Title: Zea mays LOC100279373 Dihydrolipoamide acetyltransferase component of pyruvate dehydrogenase complex

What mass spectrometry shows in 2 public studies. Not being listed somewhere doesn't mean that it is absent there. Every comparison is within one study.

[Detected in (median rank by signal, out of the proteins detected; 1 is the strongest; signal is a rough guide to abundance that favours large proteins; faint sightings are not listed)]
leaf [no. 820 of 1400 (2 studies, 800 to 830)]
root [no. 800 of 1200 (1 study)]

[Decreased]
leaves of popcorn maize seedlings of the osmotic-tolerant inbred line 1824-2; PEG osmotic stress vs control in tolerant line: 1.9-fold (n=3)
leaves of popcorn maize seedlings of the osmotic-sensitive inbred line 1877-3; PEG osmotic stress vs control in sensitive line: 2.2-fold (n=3)